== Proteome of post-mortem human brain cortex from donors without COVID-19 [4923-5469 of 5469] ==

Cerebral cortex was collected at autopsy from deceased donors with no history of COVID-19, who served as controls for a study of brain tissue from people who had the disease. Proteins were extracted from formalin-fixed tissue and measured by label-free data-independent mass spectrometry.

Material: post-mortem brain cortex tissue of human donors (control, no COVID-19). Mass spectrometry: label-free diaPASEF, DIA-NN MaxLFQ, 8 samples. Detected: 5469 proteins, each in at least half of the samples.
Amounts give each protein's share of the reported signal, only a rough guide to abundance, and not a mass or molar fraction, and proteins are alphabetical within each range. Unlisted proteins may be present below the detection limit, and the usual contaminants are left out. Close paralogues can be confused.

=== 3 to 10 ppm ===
AAAS [Q9NRG9]; ABCA3 [Q99758]; ABCA8 [O94911]; ABCC8 [Q09428]; ABCD2 [Q9UBJ2]; ABHD5 [Q8WTS1]; ACADL [P28330]; ACAP2 [Q15057]; ACAP3 [Q96P50]; ACBD3 [Q9H3P7]; ACOX3 [O15254].
ACTL6A [O96019]; ADARB1 [P78563]; ADH4 [P08319]; ADNP [Q9H2P0]; ADSS1 [Q8N142]; AFM [P43652]; AFTPH [Q6ULP2]; AGO2 [Q9UKV8]; AKAP1 [Q92667]; AKT2 [P31751]; ALDH1A3 [P47895].
ALDOB [P05062]; ALG5 [Q9Y673]; ALKBH5 [Q6P6C2]; ANAPC1 [Q9H1A4]; ANAPC4 [Q9UJX5]; ANKIB1 [Q9P2G1]; ANKRD13A [Q8IZ07]; ANKRD24 [Q8TF21]; ANKRD46 [Q86W74]; ANPEP [P15144]; AP5B1 [Q2VPB7].
AP5Z1 [O43299]; APOC1 [P02654]; ARG2 [P78540]; ARHGAP18 [Q8N392]; ARHGAP6 [O43182]; ARHGEF1 [Q92888]; ARHGEF10 [O15013]; ARHGEF10L [Q9HCE6]; ARHGEF18 [Q6ZSZ5]; ARHGEF37 [A1IGU5]; ARHGEF4 [Q9NR80].
ARIH2 [O95376]; ARMC6 [Q6NXE6]; ARMC9 [Q7Z3E5]; ASCC1 [Q8N9N2]; ASTN2 [O75129]; ATG4C [Q96DT6]; ATPAF2 [Q8N5M1]; ATRNL1 [Q5VV63]; ATRX [P46100]; B4GALNT1 [Q00973]; BAG4 [O95429].
BAIAP3 [O94812]; BBS2 [Q9BXC9]; BLOC1S1 [P78537]; BRD4/BRD3 [O60885]; C11orf98 [E9PRG8]; C19orf25 [Q9UFG5]; C2orf88 [Q9BSF0]; C8A [P07357]; CA10 [Q9NS85]; CABLES1 [Q8TDN4]; CALHM2 [Q9HA72].
CAMK1G [Q96NX5]; CAMP [P49913]; CAPN7 [Q9Y6W3]; CBL [P22681]; CBX1 [P83916]; CBX3 [Q13185]; CCDC134 [Q9H6E4]; CCDC43 [Q96MW1]; CD74 [P04233]; CD84 [Q9UIB8]; CD93 [Q9NPY3].
CDC23 [Q9UJX2]; CDC34 [P49427]; CDC42EP4 [Q9H3Q1]; CDC73 [Q6P1J9]; CDK11B/CDK11A [P21127]; CDK8 [P49336]; CDKN1C [P49918]; CES1 [P23141]; CFAP20 [Q9Y6A4]; CFAP36 [Q96G28]; CFD [P00746].
CHAMP1 [Q96JM3]; CHERP [Q8IWX8]; CHMP4A [Q9BY43]; CHN2 [P52757]; CHRD [Q9H2X0]; CLCC1 [Q96S66]; CLCN2 [P51788]; CLIC6 [Q96NY7]; CLPTM1L [Q96KA5]; CLPX [O76031]; CMTR1 [Q8N1G2].
CNNM4 [Q6P4Q7]; CNOT9 [Q92600]; CNST [Q6PJW8]; COG2 [Q14746]; COG4 [Q9H9E3]; COG7 [P83436]; COLGALT1 [Q8NBJ5]; COQ8B [Q96D53]; CPNE9 [Q8IYJ1]; CPSF2 [Q9P2I0]; CPTP [Q5TA50].
CRB2 [Q5IJ48]; CREBBP [Q92793]; CRHBP [P24387]; CRLF3 [Q8IUI8]; CSF1R [P07333]; CSNK1E [P49674]; CSPG5 [O95196]; CSRP2 [Q16527]; CSTF2T [Q9H0L4]; CSTF3 [Q12996]; CTCF [P49711].
CTDP1 [Q9Y5B0]; CTSA [P10619]; CTSF [Q9UBX1]; CUL9 [Q8IWT3]; CXorf38 [Q8TB03]; CYP4F11 [Q9HBI6]; DCAF1 [Q9Y4B6]; DCAF11 [Q8TEB1]; DCAF6 [Q58WW2]; DCUN1D3 [Q8IWE4]; DDX24 [Q9GZR7].
DDX47 [Q9H0S4]; DDX50 [Q9BQ39]; DENND11 [A4D1U4]; DENND4C [Q5VZ89]; DEPTOR [Q8TB45]; DGKH [Q86XP1]; DHRS13 [Q6UX07]; DHRS3 [O75911]; DHX16 [O60231]; DIS3 [Q9Y2L1]; DNAAF5 [Q86Y56].
DNAJB12 [Q9NXW2]; DNAJC12 [Q9UKB3]; DNAL4 [O96015]; DNASE1L1 [P49184]; DOCK2 [Q92608]; DOP1A [Q5JWR5]; DPAGT1 [Q9H3H5]; DPY19L1 [Q2PZI1]; DYNLT1 [P63172]; ECE1 [P42892]; EDC3 [Q96F86].
EHBP1 [Q8NDI1]; EIF1 [P41567]; EIF2AK4 [Q9P2K8]; ELAC2 [Q9BQ52]; ELMOD2 [Q8IZ81]; EMILIN1 [Q9Y6C2]; EPB41L4B [Q9H329]; EPB41L5 [Q9HCM4]; EPS8L2 [Q9H6S3]; ERBB4 [Q15303]; ETNPPL [Q8TBG4].
EXOSC5 [Q9NQT4]; EXOSC6 [Q5RKV6]; F12 [P00748]; FADD [Q13158]; FADS2 [O95864]; FAIM [Q9NVQ4]; FAM98C [Q17RN3]; FBXL8 [Q96CD0]; FBXO27 [Q8NI29]; FGFR2 [P21802]; FGGY [Q96C11].
FHIP1B [Q8N612]; FNBP1L [Q5T0N5]; FNTB [P49356]; FRMD4A [Q9P2Q2]; FRS3 [O43559]; GAB1 [Q13480]; GABPA [Q06546]; GABRA2 [P47869]; GABRA4 [P48169]; GALNT16 [Q8N428]; GBP2 [P32456].
GCHFR [P30047]; GEMIN4 [P57678]; GFM2 [Q969S9]; GGACT [Q9BVM4]; GIGYF2 [Q6Y7W6]; GJB1 [P08034]; GLB1 [P16278]; GLDC [P23378]; GNPTG [Q9UJJ9]; GOLGA2 [Q08379]; GOLPH3 [Q9H4A6].
GOSR1 [O95249]; GPCPD1 [Q9NPB8]; GPR89A/GPR89B [B7ZAQ6]; GPRIN3 [Q6ZVF9]; GRAMD4 [Q6IC98]; GTDC1 [Q4AE62]; GTPBP10 [A4D1E9]; GUF1 [Q8N442]; GXYLT1 [Q4G148]; GYG2 [O15488]; HEATR5A [Q86XA9].
HGH1 [Q9BTY7]; HHIP [Q96QV1]; HIGD1A [Q9Y241]; HMG20A [Q9NP66]; HMGA1 [P17096]; HOMER3 [Q9NSC5]; HOOK1 [Q9UJC3]; HPF1 [Q9NWY4]; HTATSF1 [O43719]; ICMT [O60725]; IFI35 [P80217].
IFIT2 [P09913]; IFITM3 [Q01628]; IFT122 [Q9HBG6]; IFT140 [Q96RY7]; IGFBP2 [P18065]; IGHA2 [P01877]; IGHMBP2 [P38935]; IGHV2-70D [A0A0C4DH43]; IGHV3-49 [A0A0A0MS15]; IGHV4-34 [P06331]; IGSF11 [Q5DX21].
IL16 [Q14005]; IL4I1 [Q96RQ9]; ILDR2 [Q71H61]; INPP4B [O15327]; INPP5D [Q92835]; INPP5J [Q15735]; IPO13 [O94829]; IPO4 [Q8TEX9]; IRAG1 [Q9Y6F6]; IRAK1 [P51617]; ISG20 [Q96AZ6].
ISLR2 [Q6UXK2]; ISY1 [Q9ULR0]; ITIH3 [Q06033]; JAKMIP1 [Q96N16]; JUP [P14923]; KBTBD6 [Q86V97]; KCNN3 [Q9UGI6]; KCNT1 [Q5JUK3]; KLC4 [Q9NSK0]; KLHL26 [Q53HC5]; KRT18 [P05783].
LAMP5 [Q9UJQ1]; LDB3 [O75112]; LEMD3 [Q9Y2U8]; LIG3 [P49916]; LRATD2 [Q96KN1]; LRFN4 [Q6PJG9]; LRP2 [P98164]; LRRC1 [Q9BTT6]; LRRC4C [Q9HCJ2]; LRRC58 [Q96CX6]; LRRC8C [Q8TDW0].
LRRTM4 [Q86VH4]; LRWD1 [Q9UFC0]; LYST [Q99698]; LZTS1 [Q9Y250]; MCM7 [P33993]; MDGA2 [Q7Z553]; METTL16 [Q86W50]; MID1 [O15344]; MIF4GD [A9UHW6]; MINPP1 [Q9UNW1]; MOAP1 [Q96BY2].
MORC3 [Q14149]; MPG [P29372]; MPP7 [Q5T2T1]; MPZ [P25189]; MRC2 [Q9UBG0]; MRPL14 [Q6P1L8]; MRPL27 [Q9P0M9]; MRPL51 [Q4U2R6]; MRPL55 [Q7Z7F7]; MRPS18B [Q9Y676]; MRPS35 [P82673].
MSH6 [P52701]; MSTO1 [Q9BUK6]; MTMR6 [Q9Y217]; MTREX [P42285]; MVK [Q03426]; MYO9A [B2RTY4]; MZT2B/MZT2A [Q6NZ67]; NAA35 [Q5VZE5]; NAGA [P17050]; NCBP2 [P52298]; NCK1 [P16333].
NCKAP1L [P55160]; NCOA5 [Q9HCD5]; NDE1 [Q9NXR1]; NFIA [Q12857]; NFYC [Q13952]; NIBAN1 [Q9BZQ8]; NIPBL [Q6KC79]; NMD3 [Q96D46]; NME7 [Q9Y5B8]; NMNAT3 [Q96T66]; NOP2 [P46087].
NOP9 [Q86U38]; NOS3 [P29474]; NOSIP [Q9Y314]; NPM2 [Q86SE8]; NPRL3 [Q12980]; NRF1 [Q16656]; NRIP2 [Q9BQI9]; NRIP3 [Q9NQ35]; NSMF [Q6X4W1]; NUDT1 [P36639]; NUP133 [Q8WUM0].
NUP88 [Q99567]; NWD2 [Q9ULI1]; OAS2 [P29728]; ORC4 [O43929]; OSBP2 [Q969R2]; OXSM [Q9NWU1]; PAAF1 [Q9BRP4]; PALD1 [Q9ULE6]; PCDHGC5 [Q9Y5F6]; PCIF1 [Q9H4Z3]; PCM1 [Q15154].
PCP4L1 [A6NKN8]; PCSK6 [P29122]; PDCD4 [Q53EL6]; PDE4B [Q07343]; PDE8A [O60658]; PDE8B [O95263]; PDLIM7 [Q9NR12]; PDS5A [Q29RF7]; PFN3 [P60673]; PGPEP1 [Q9NXJ5]; PHAX [Q9H814].
PHF14 [O94880]; PHIP [Q8WWQ0]; PHKA1 [P46020]; PIEZO1 [Q92508]; PIK3R2 [O00459]; PIP5K1A [Q99755]; PLD2 [O14939]; PLEKHA7 [Q6IQ23]; PLEKHG5 [O94827]; PLPPR2 [Q96GM1]; PNMA6A [P0CW24].
PNPLA7 [Q6ZV29]; POGLUT3 [Q7Z4H8]; POLB [P06746]; POLDIP3 [Q9BY77]; POLR2A [P24928]; POLR2G [P62487]; POP1 [Q99575]; PORCN [Q9H237]; PPIP5K2 [O43314]; PPP1R16A [Q96I34]; PPP1R16B [Q96T49].
PPP4R3A [Q6IN85]; PPP4R4 [Q6NUP7]; PREX2 [Q70Z35]; PRICKLE2 [Q7Z3G6]; PRKD1 [Q15139]; PRORP [O15091]; PRPF38B [Q5VTL8]; PRPF4 [O43172]; PSEN1/PSEN2 [P49768]; PSME4 [Q14997]; PTBP3/PTBP1 [O95758].
PTK6 [Q13882]; PTMA [P06454]; PTP4A1 [Q93096]; PTPN4 [P29074]; RAB11FIP2 [Q7L804]; RAB13 [P51153]; RAB32 [Q13637]; RABEP2 [Q9H5N1]; RAD21 [O60216]; RALYL [Q86SE5]; RAPGEF6/RAPGEF2 [Q8TEU7].
RASA2 [Q15283]; RASGRP1 [O95267]; RBM10 [P98175]; RBM26 [Q5T8P6]; RBPMS [Q93062]; RCAN2 [Q14206]; RELN [P78509]; RER1 [O15258]; RGS10 [O43665]; RIGI [O95786]; RNASEL [Q05823].
RNF126 [Q9BV68]; RPAP1 [Q9BWH6]; RPF2 [Q9H7B2]; RPS6KA1 [Q15418]; RRP12 [Q5JTH9]; SARDH [Q9UL12]; SASH3 [O75995]; SCD [O00767]; SDF2 [Q99470]; SDF2L1 [Q9HCN8]; SDF4 [Q9BRK5].
SDK2 [Q58EX2]; SEC16A [O15027]; SEC24A [O95486]; SEC61A2 [Q9H9S3]; SEC61G [P60059]; SEC63 [Q9UGP8]; SELENOH [Q8IZQ5]; SELENOO [Q9BVL4]; SETMAR [Q53H47]; SF3B5 [Q9BWJ5]; SFXN2 [Q96NB2].
SGF29 [Q96ES7]; SGSH [P51688]; SGSM2 [O43147]; SH2D3C [Q8N5H7]; SH3PXD2A [Q5TCZ1]; SHISA6 [Q6ZSJ9]; SIDT1 [Q9NXL6]; SIDT2 [Q8NBJ9]; SIN3A [Q96ST3]; SIRPG [Q9P1W8]; SLC1A1 [P43005].
SLC27A3 [Q5K4L6]; SLC7A8 [Q9UHI5]; SLIT1 [O75093]; SLIT2 [O94813]; SMARCD1 [Q96GM5]; SMIM12 [Q96EX1]; SNF8 [Q96H20]; SPG21 [Q9NZD8]; SPP1 [P10451]; SRPK1 [Q96SB4]; STAB1 [Q9NY15].
STAG1 [Q8WVM7]; STAG2 [Q8N3U4]; STARD5 [Q9NSY2]; STAT2 [P52630]; STEAP3 [Q658P3]; STK4 [Q13043]; STX2 [P32856]; SUPT5H [O00267]; SUPT6H [Q7KZ85]; SWAP70 [Q9UH65]; SYBU [Q9NX95].
SYMPK [Q92797]; SYT6 [Q5T7P8]; SZT2 [Q5T011]; TAC3 [Q9UHF0]; TANC1 [Q9C0D5]; TARS2 [Q9BW92]; TBC1D7 [Q9P0N9]; TBR1 [Q16650]; TENM3 [Q9P273]; TERF2 [Q15554]; TGFB1I1 [O43294].
THEMIS2 [Q5TEJ8]; THOC2 [Q8NI27]; THOC6 [Q86W42]; TMEFF1 [Q8IYR6]; TMEM120A [Q9BXJ8]; TMEM222 [Q9H0R3]; TNFRSF21 [O75509]; TNKS1BP1 [Q9C0C2]; TNS2 [Q63HR2]; TNXB [P22105]; TOR2A [Q5JU69].
TP53BP1 [Q12888]; TPBGL [P0DKB5]; TPH2 [Q8IWU9]; TRAFD1 [O14545]; TRIM33 [Q9UPN9]; TRIR [Q9BQ61]; TRMT1 [Q9NXH9]; TSPAN18 [Q96SJ8]; UBASH3A [P57075]; UBE2J1 [Q9Y385]; UBE3B [Q7Z3V4].
UBR5 [O95071]; UBTF [P17480]; UEVLD [Q8IX04]; UGDH [O60701]; UNC119 [Q13432]; UNC5A [Q6ZN44]; UNC5C [O95185]; UQCC3 [Q6UW78]; USP35 [Q9P2H5]; USP39 [Q53GS9]; VCPKMT [Q9H867].
VLDLR [P98155]; VSIG4 [Q9Y279]; VWA7 [Q9Y334]; WARS2 [Q9UGM6]; WDR43 [Q15061]; WDR5 [P61964]; WRNIP1 [Q96S55]; WSB2 [Q9NYS7]; XAB2 [Q9HCS7]; XPO5 [Q9HAV4]; XPO6 [Q96QU8].
YLPM1 [P49750]; YTHDF2 [Q9Y5A9]; ZC3H11A [O75152]; ZFYVE1 [Q9HBF4]; ZMIZ2/ZMIZ1 [Q8NF64]; ZNF365 [Q70YC5]; ZNF483 [Q8TF39]; ZSWIM8 [A7E2V4].

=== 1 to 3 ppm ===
ACY3 [Q96HD9]; ANKRD44 [Q8N8A2]; ASF1A [Q9Y294]; BTBD9 [Q96Q07]; CUX1 [P39880]; DHX38 [Q92620]; DOP1B [Q9Y3R5]; DYM [Q7RTS9]; EPB42 [P16452]; GNPNAT1 [Q96EK6]; ITGA2B [P08514]; ITGAL [P20701]; JOSD2 [Q8TAC2]; MED23 [Q9ULK4]; MT2A/MT1G/MT1X [P02795]; PARVG [Q9HBI0]; PCID2 [Q5JVF3]; PHLDA3 [Q9Y5J5]; PLOD2 [O00469]; PON1 [P27169]; PXMP2 [Q9NR77]; RICTOR [Q6R327].
RNASE3 [P12724]; RRM1 [P23921]; SERPINA7 [P05543]; SESN1 [Q9Y6P5]; SMARCB1 [Q12824]; SNX14 [Q9Y5W7]; SULT1A3/SULT1A4 [P0DMM9]; TSC22D4 [Q9Y3Q8]; VAMP4 [O75379]; XKR6 [Q5GH73].

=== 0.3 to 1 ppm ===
WDFY4 [Q6ZS81].